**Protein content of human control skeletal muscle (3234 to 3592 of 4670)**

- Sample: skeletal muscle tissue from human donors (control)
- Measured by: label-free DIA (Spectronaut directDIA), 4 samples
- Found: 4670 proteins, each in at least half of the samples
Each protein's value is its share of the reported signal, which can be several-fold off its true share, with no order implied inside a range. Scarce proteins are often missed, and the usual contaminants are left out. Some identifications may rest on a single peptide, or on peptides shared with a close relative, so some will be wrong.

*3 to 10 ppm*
- AACS – Acetoacetyl-CoA synthetase
- AASS – Alpha-aminoadipic semialdehyde synthase, mitochondrial
- ABCB7 – Iron-sulfur clusters transporter ABCB7, mitochondrial
- ABCC1 – Multidrug resistance-associated protein 1
- ABHD5 – 1-acylglycerol-3-phosphate O-acyltransferase ABHD5
- ACIN1 – Apoptotic chromatin condensation inducer in the nucleus
- ACOX1 – Peroxisomal acyl-coenzyme A oxidase 1
- ADAM10 – Disintegrin and metalloproteinase domain-containing protein 10
- ADAMTSL4 – ADAMTS-like protein 4
- AGFG1 – Arf-GAP domain and FG repeat-containing protein 1
- AKAP12 – A-kinase anchor protein 12
- ALG9 – Alpha-1,2-mannosyltransferase ALG9
- ALKBH7 – Alpha-ketoglutarate-dependent dioxygenase alkB homolog 7, mitochondrial
- ANKRD29 – Ankyrin repeat domain-containing protein 29
- AP3D1 – AP-3 complex subunit delta-1
- APOL2 – Apolipoprotein L2
- ARF5 – ADP-ribosylation factor 5
- ARHGAP10 – Rho GTPase-activating protein 10
- ARL6IP1 – ADP-ribosylation factor-like protein 6-interacting protein 1
- ARMCX4 – Armadillo repeat-containing X-linked protein 4
- ARVCF – Splicing regulator ARVCF
- ATG4B – Cysteine protease ATG4B
- ATG9A – Autophagy-related protein 9A
- ATP2A3 – Sarcoplasmic/endoplasmic reticulum calcium ATPase 3
- ATP6V1C1 – V-type proton ATPase subunit C 1
- ATP6V1D – V-type proton ATPase subunit D
- ATRN – Attractin
- BABAM1 – BRISC and BRCA1-A complex member 1
- BAG5 – BAG family molecular chaperone regulator 5
- BCLAF1 – Bcl-2-associated transcription factor 1
- BDH2 – Dehydrogenase/reductase SDR family member 6
- BMP6 – Bone morphogenetic protein 6
- BNIP1 – Vesicle transport protein SEC20
- BPNT2 – Golgi-resident adenosine 3',5'-bisphosphate 3'-phosphatase
- BRCC3 – Lys-63-specific deubiquitinase BRCC36
- BSN – Protein bassoon
- CALCOCO1 – Calcium-binding and coiled-coil domain-containing protein 1
- CBX5 – Chromobox protein homolog 5
- CCAR1 – Cell division cycle and apoptosis regulator protein 1
- CCDC22 – Coiled-coil domain-containing protein 22
- CCZ1B/CCZ1 – Vacuolar fusion protein CCZ1 homolog B
- CDC123 – Translation initiation factor eIF2 assembly protein
- CDK16 – Cyclin-dependent kinase 16
- CDR2L – Cerebellar degeneration-related protein 2-like
- CERT1 – Ceramide transfer protein
- CFHR2 – Complement factor H-related protein 2
- CHCHD1 – Small ribosomal subunit protein mS37
- CHMP5 – Charged multivesicular body protein 5
- CLCC1 – Chloride channel CLIC-like protein 1
- CLDN5 – Claudin-5
- CLPP – ATP-dependent Clp protease proteolytic subunit, mitochondrial
- CLPX – ATP-dependent clpX-like chaperone, mitochondrial
- CNPY3 – Protein canopy homolog 3
- CNTNAP4 – Contactin-associated protein-like 4
- CNTNAP5 – Contactin-associated protein-like 5
- COA1 – Cytochrome c oxidase assembly factor 1 homolog
- COG1 – Conserved oligomeric Golgi complex subunit 1
- COG4 – Conserved oligomeric Golgi complex subunit 4
- CORO1A – Coronin-1A
- CPM – Carboxypeptidase M
- CPQ – Carboxypeptidase Q
- CPT1A – Carnitine O-palmitoyltransferase 1, liver isoform
- CPTP – Ceramide-1-phosphate transfer protein
- CRELD1 – Protein disulfide isomerase CRELD1
- CROT – Peroxisomal carnitine O-octanoyltransferase
- CSNK1E – Casein kinase I isoform epsilon
- CTSL – Procathepsin L
- CUTA – Protein CutA
- CYFIP2 – Cytoplasmic FMR1-interacting protein 2
- CYGB – Cytoglobin
- CYP2U1 – Cytochrome P450 2U1
- DCC – Netrin receptor DCC
- DDX18 – ATP-dependent RNA helicase DDX18
- DDX39A – ATP-dependent RNA helicase DDX39A
- DDX3Y – ATP-dependent RNA helicase DDX3Y
- DDX42 – ATP-dependent RNA helicase DDX42
- DDX47 – Probable ATP-dependent RNA helicase DDX47
- DIAPH2 – Protein diaphanous homolog 2
- DNAAF5 – Dynein axonemal assembly factor 5
- DNAJC2 – DnaJ homolog subfamily C member 2
- DNAJC21 – DnaJ homolog subfamily C member 21
- DNAJC3 – DnaJ homolog subfamily C member 3
- DNAJC30 – DnaJ homolog subfamily C member 30, mitochondrial
- DNAJC8 – DnaJ homolog subfamily C member 8
- DOLPP1 – Dolichyldiphosphatase 1
- DST – Dystonin
- DUSP13B – Dual specificity protein phosphatase 13B
- DUSP23 – Dual specificity protein phosphatase 23
- DYNLRB1 – Dynein light chain roadblock-type 1
- DZIP3 – E3 ubiquitin-protein ligase DZIP3
- EBP – 3-beta-hydroxysteroid-Delta(8),Delta(7)-isomerase
- ECSIT – Evolutionarily conserved signaling intermediate in Toll pathway, mitochondrial
- EHHADH – Peroxisomal bifunctional enzyme
- EIF2AK2 – Interferon-induced, double-stranded RNA-activated protein kinase
- ELP3 – Elongator complex protein 3
- EMC8 – ER membrane protein complex subunit 8
- EOGT – EGF domain-specific O-linked N-acetylglucosamine transferase
- ERC1 – ELKS/Rab6-interacting/CAST family member 1
- ERCC2 – General transcription and DNA repair factor IIH helicase subunit XPD
- EXOC2 – Exocyst complex component 2
- EXOC3 – Exocyst complex component 3
- FAM234A – Protein FAM234A
- FBXO22 – F-box only protein 22
- FBXO3 – F-box only protein 3
- FCGRT – IgG receptor FcRn large subunit p51
- FDXR – NADPH:adrenodoxin oxidoreductase, mitochondrial
- FEM1A – Protein fem-1 homolog A
- FEN1 – Flap endonuclease 1
- FTH1 – Ferritin heavy chain
- GABRD – Gamma-aminobutyric acid receptor subunit delta
- GAS6 – Growth arrest-specific protein 6
- GDA – Guanine deaminase
- GEMIN5 – Gem-associated protein 5
- GFPT1 – Glutamine--fructose-6-phosphate aminotransferase [isomerizing] 1
- GFPT2 – Glutamine--fructose-6-phosphate aminotransferase [isomerizing] 2
- GGT5 – Glutathione hydrolase 5 proenzyme
- GIMAP4 – GTPase IMAP family member 4
- GIT2 – ARF GTPase-activating protein GIT2
- GLYR1 – Cytokine-like nuclear factor N-PAC
- GNL1 – Guanine nucleotide-binding protein-like 1
- GOLGA3 – Golgin subfamily A member 3
- GOPC – Golgi-associated PDZ and coiled-coil motif-containing protein
- GP1BA – Platelet glycoprotein Ib alpha chain
- GPAM – Glycerol-3-phosphate acyltransferase 1, mitochondrial
- GRB10 – Growth factor receptor-bound protein 10
- GTPBP10 – GTP-binding protein 10
- HAT1 – Histone acetyltransferase type B catalytic subunit
- HAX1 – HCLS1-associated protein X-1
- HDHD3 – Haloacid dehalogenase-like hydrolase domain-containing protein 3
- HECTD3 – E3 ubiquitin-protein ligase HECTD3
- HERC1 – Probable E3 ubiquitin-protein ligase HERC1
- HGFAC – Hepatocyte growth factor activator serine protease
- HINT2 – Adenosine 5'-monophosphoramidase HINT2
- HMGCS1 – Hydroxymethylglutaryl-CoA synthase, cytoplasmic
- HSD17B11 – Estradiol 17-beta-dehydrogenase 11
- HSP90AA4P – Putative heat shock protein HSP 90-alpha A4
- HYCC1 – Hyccin
- IFI16 – Gamma-interferon-inducible protein 16
- IGHV1-18 – Immunoglobulin heavy variable 1-18
- IGHV2-26 – Immunoglobulin heavy variable 2-26
- IGHV3-64 – Immunoglobulin heavy variable 3-64
- IGHV3-64D – Immunoglobulin heavy variable 3-64D
- IGKV1D-13/IGKV1-13 – Immunoglobulin kappa variable 1D-13
- IGLL1 – Immunoglobulin lambda-like polypeptide 1
- IGLV2-8 – Immunoglobulin lambda variable 2-8
- INPP4B – Inositol polyphosphate 4-phosphatase type II
- INPPL1 – Phosphatidylinositol 3,4,5-trisphosphate 5-phosphatase 2
- INTS1 – Integrator complex subunit 1
- INTS7 – Integrator complex subunit 7
- IPO4 – Importin-4
- IQGAP2 – Ras GTPase-activating-like protein IQGAP2
- IRS1 – Insulin receptor substrate 1
- ISCA1 – Iron-sulfur cluster assembly 1 homolog, mitochondrial
- ISLR2 – Immunoglobulin superfamily containing leucine-rich repeat protein 2
- ITGA2B – Integrin alpha-IIb
- ITGB3 – Integrin beta-3
- ITPR3 – Inositol 1,4,5-trisphosphate-gated calcium channel ITPR3
- JAK1 – Tyrosine-protein kinase JAK1
- JMJD7 – Bifunctional peptidase and (3S)-lysyl hydroxylase JMJD7
- KANK1 – KN motif and ankyrin repeat domain-containing protein 1
- KCMF1 – E3 ubiquitin-protein ligase KCMF1
- KIF13A – Kinesin-like protein KIF13A
- KIF1B – Kinesin-like protein KIF1B
- KIF2A – Kinesin-like protein KIF2A
- KLC2 – Kinesin light chain 2
- KLHL21 – Kelch-like protein 21
- KRTCAP2 – Dolichyl-diphosphooligosaccharide--protein glycosyltransferase subunit KCP2
- LCN2 – Neutrophil gelatinase-associated lipocalin
- LDHAL6A – L-lactate dehydrogenase A-like 6A
- LGMN – Legumain
- LMF1 – Lipase maturation factor 1
- LPA – Apolipoprotein(a)
- LRBA – Lipopolysaccharide-responsive and beige-like anchor protein
- LRRFIP1 – Leucine-rich repeat flightless-interacting protein 1
- LSM4 – U6 snRNA-associated Sm-like protein LSm4
- LSM7 – U6 snRNA-associated Sm-like protein LSm7
- LY6E – Lymphocyte antigen 6E
- MAP1A – Microtubule-associated protein 1A
- MARK3 – MAP/microtubule affinity-regulating kinase 3
- MBOAT7 – Membrane-bound acylglycerophosphatidylinositol O-acyltransferase MBOAT7
- MCM2 – DNA replication licensing factor MCM2
- MCM6 – DNA replication licensing factor MCM6
- METTL13 – eEF1A lysine and N-terminal methyltransferase
- MINPP1 – Multiple inositol polyphosphate phosphatase 1
- MMAA – Methylmalonic aciduria type A protein, mitochondrial
- MOCS3 – Adenylyltransferase and sulfurtransferase MOCS3
- MRPL14 – Large ribosomal subunit protein uL14m
- MRPL21 – Large ribosomal subunit protein bL21m
- MRPS10 – Small ribosomal subunit protein uS10m
- MRPS26 – Small ribosomal subunit protein mS26
- MSH2 – DNA mismatch repair protein Msh2
- MSRA – Mitochondrial peptide methionine sulfoxide reductase
- MTERF3 – Transcription termination factor 3, mitochondrial
- NAA20 – N-alpha-acetyltransferase 20
- NAA35 – N-alpha-acetyltransferase 35, NatC auxiliary subunit
- NBEA – Neurobeachin
- NDRG1 – Protein NDRG1
- NLRC5 – Protein NLRC5
- NMNAT1 – Nicotinamide/nicotinic acid mononucleotide adenylyltransferase 1
- NMT2 – Glycylpeptide N-tetradecanoyltransferase 2
- NRP1 – Neuropilin-1
- NUP155 – Nuclear pore complex protein Nup155
- NUP205 – Nuclear pore complex protein Nup205
- NUP214 – Nuclear pore complex protein Nup214
- NUP35 – Nucleoporin NUP35
- NUP54 – Nucleoporin p54
- NUP88 – Nuclear pore complex protein Nup88
- OARD1 – ADP-ribose glycohydrolase OARD1
- OAT – Ornithine aminotransferase, mitochondrial
- OSGEP – tRNA N6-adenosine threonylcarbamoyltransferase
- OXR1 – Oxidation resistance protein 1
- OXSM – 3-oxoacyl-[acyl-carrier-protein] synthase, mitochondrial
- P2RY12 – P2Y purinoceptor 12
- PACS1 – Phosphofurin acidic cluster sorting protein 1
- PARG – Poly(ADP-ribose) glycohydrolase
- PARS2 – Probable proline--tRNA ligase, mitochondrial
- PATL1 – Protein PAT1 homolog 1
- PC – Pyruvate carboxylase, mitochondrial
- PCDH1 – Protocadherin-1
- PCID2 – PCI domain-containing protein 2
- PCNT – Pericentrin
- PEX11B – Peroxisomal membrane protein 11B
- PEX14 – Peroxisomal membrane protein PEX14
- PHF5A – PHD finger-like domain-containing protein 5A
- PHLDB2 – Pleckstrin homology-like domain family B member 2
- PI4KA – Phosphatidylinositol 4-kinase alpha
- PIGS – GPI-anchor transamidase component PIGS
- PLAT – Tissue-type plasminogen activator
- PLCB1 – 1-phosphatidylinositol 4,5-bisphosphate phosphodiesterase beta-1
- PLXNA1 – Plexin-A1
- PLXNA4 – Plexin-A4
- POLG2 – DNA polymerase subunit gamma-2
- POMGNT2 – Protein O-linked-mannose beta-1,4-N-acetylglucosaminyltransferase 2
- PPIAL4G – Peptidyl-prolyl cis-trans isomerase A-like 4G
- PPM1J – Protein phosphatase 1J
- PPP1R1A – Protein phosphatase 1 regulatory subunit 1A
- PPP2R3A – Serine/threonine-protein phosphatase 2A regulatory subunit B'' subunit alpha
- PPT1 – Palmitoyl-protein thioesterase 1
- PREPL – Prolyl endopeptidase-like
- PRKAB1 – 5'-AMP-activated protein kinase subunit beta-1
- PRKAR1B – cAMP-dependent protein kinase type I-beta regulatory subunit
- PRMT3 – Protein arginine N-methyltransferase 3
- PRPF6 – Pre-mRNA-processing factor 6
- PRRC2C – Protein PRRC2C
- PSME4 – Proteasome activator complex subunit 4
- PSMG1 – Proteasome assembly chaperone 1
- PSMG4 – Proteasome assembly chaperone 4
- PTK2 – Focal adhesion kinase 1
- PTPRF – Receptor-type tyrosine-protein phosphatase F
- PUM3 – Pumilio homolog 3
- PWP2 – Periodic tryptophan protein 2 homolog
- PXN – Paxillin
- PYM1 – Partner of Y14 and mago
- RAB11FIP5 – Rab11 family-interacting protein 5
- RAB3GAP1 – Rab3 GTPase-activating protein catalytic subunit
- RAB5A – Ras-related protein Rab-5A
- RAB8B – Ras-related protein Rab-8B
- RABEP1 – Rab GTPase-binding effector protein 1
- RABL6 – Rab-like protein 6
- RAC2 – Ras-related C3 botulinum toxin substrate 2
- RAD50 – DNA repair protein RAD50
- RANBP3 – Ran-binding protein 3
- RANBP6 – Ran-binding protein 6
- RAPGEF1 – Rap guanine nucleotide exchange factor 1
- RIC8B – Chaperone Ric-8B
- RILP – Rab-interacting lysosomal protein
- RMDN2 – Regulator of microtubule dynamics protein 2
- RNGTT – mRNA-capping enzyme
- RP2 – Protein XRP2
- RPRD1A – Regulation of nuclear pre-mRNA domain-containing protein 1A
- RPS29 – Small ribosomal subunit protein uS14
- RPS6KB2 – Ribosomal protein S6 kinase beta-2
- RRS1 – Ribosome biogenesis regulatory protein homolog
- RUFY1 – RUN and FYVE domain-containing protein 1
- RWDD2B – RWD domain-containing protein 2B
- S100B – Protein S100-B
- SAE1 – SUMO-activating enzyme subunit 1
- SAT2 – Thialysine N-epsilon-acetyltransferase
- SCIN – Scinderin
- SCYL1 – N-terminal kinase-like protein
- SEC24B – Protein transport protein Sec24B
- SEC63 – Translocation protein SEC63 homolog
- SEL1L – Protein sel-1 homolog 1
- SELENOS – Selenoprotein S
- SEPHS1 – Selenide, water dikinase 1
- SEPHS2 – Selenide, water dikinase 2
- SERINC1 – Serine incorporator 1
- SF3A3 – Splicing factor 3A subunit 3
- SF3B1 – Splicing factor 3B subunit 1
- SFXN3 – Sideroflexin-3
- SH3GL2 – Endophilin-A1
- SHROOM3 – Protein Shroom3
- SLAIN2 – SLAIN motif-containing protein 2
- SLC12A4 – Solute carrier family 12 member 4
- SLC14A1 – Urea transporter 1
- SMC1A – Structural maintenance of chromosomes protein 1A
- SMPD4 – Sphingomyelin phosphodiesterase 4
- SMU1 – WD40 repeat-containing protein SMU1
- SMYD3 – Histone-lysine N-methyltransferase SMYD3
- SNRNP200 – U5 small nuclear ribonucleoprotein 200 kDa helicase
- SNRPA – U1 small nuclear ribonucleoprotein A
- SNX27 – Sorting nexin-27
- SORT1 – Sortilin
- SPATA20 – Spermatogenesis-associated protein 20
- SPNS1 – Protein spinster homolog 1
- SRR – Serine racemase
- SSRP1 – FACT complex subunit SSRP1
- STAMBP – STAM-binding protein
- STAU1 – Double-stranded RNA-binding protein Staufen homolog 1
- STEAP3 – Metalloreductase STEAP3
- STRIP2 – Striatin-interacting protein 2
- STRN – Striatin
- SUGP2 – SURP and G-patch domain-containing protein 2
- SUPT5H – Transcription elongation factor SPT5
- SYNE1 – Nesprin-1
- TBC1D5 – TBC1 domain family member 5
- TBCD – Tubulin-specific chaperone D
- TCOF1 – Treacle protein
- TGFB1I1 – Transforming growth factor beta-1-induced transcript 1 protein
- THBS2 – Thrombospondin-2
- THUMPD1 – THUMP domain-containing protein 1
- TIGAR – Fructose-2,6-bisphosphatase TIGAR
- TK2 – Thymidine kinase 2, mitochondrial
- TLCD4 – TLC domain-containing protein 4
- TMEM14C – Transmembrane protein 14C
- TNKS1BP1 – 182 kDa tankyrase-1-binding protein
- TNS2 – Tensin-2
- TOPORS – E3 ubiquitin-protein ligase Topors
- TOR1A – Torsin-1A
- TP53I3 – Quinone oxidoreductase PIG3
- TRAPPC2/TRAPPC2B – Trafficking protein particle complex subunit 2
- TRIM3 – Tripartite motif-containing protein 3
- TUBB4A – Tubulin beta-4A chain
- UAP1 – UDP-N-acetylhexosamine pyrophosphorylase
- UBE2G1 – Ubiquitin-conjugating enzyme E2 G1
- UBXN4 – UBX domain-containing protein 4
- UFSP2 – Ufm1-specific protease 2
- ULK3 – Serine/threonine-protein kinase ULK3
- URB1 – Nucleolar pre-ribosomal-associated protein 1
- USP19 – Ubiquitin carboxyl-terminal hydrolase 19
- VASP – Vasodilator-stimulated phosphoprotein
- VCPIP1 – Deubiquitinating protein VCPIP1
- VPS16 – Vacuolar protein sorting-associated protein 16 homolog
- VPS18 – Vacuolar protein sorting-associated protein 18 homolog
- VPS26C – Vacuolar protein sorting-associated protein 26C
- VPS33B – Vacuolar protein sorting-associated protein 33B
- VPS35L – VPS35 endosomal protein-sorting factor-like
- VPS39 – Vam6/Vps39-like protein
- VPS50 – Syndetin
- VPS53 – Vacuolar protein sorting-associated protein 53 homolog
- WARS2 – Tryptophan--tRNA ligase, mitochondrial
- WASHC5 – WASH complex subunit 5
- WDFY1 – WD repeat and FYVE domain-containing protein 1
- WDR26 – WD repeat-containing protein 26
- XPNPEP3 – Xaa-Pro aminopeptidase 3
- XRN1 – 5'-3' exoribonuclease 1
- ZFYVE19 – Abscission/NoCut checkpoint regulator
- ZNF326 – DBIRD complex subunit ZNF326
- ZRANB2 – Zinc finger Ran-binding domain-containing protein 2